## Rattus norvegicus Cdh10, Cadherin 10 [F1LR98]

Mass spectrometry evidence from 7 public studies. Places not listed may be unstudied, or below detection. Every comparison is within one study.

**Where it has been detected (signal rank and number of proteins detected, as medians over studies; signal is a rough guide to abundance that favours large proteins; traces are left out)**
• frontal cortex [#2400 of 6700 (1 study)]
• medial prefrontal cortex [#2600 of 4500 (1 study)]
• hippocampus [#3300 of 6800 (4 studies, 2400 to 4600)]
• nucleus accumbens [#2800 of 4600 (1 study)]
• spinal cord [#4500 of 7100 (1 study)]

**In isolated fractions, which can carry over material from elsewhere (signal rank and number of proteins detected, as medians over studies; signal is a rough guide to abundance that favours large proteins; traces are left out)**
• frontal cortex, synaptosomes [#1800 of 6700 (1 study)]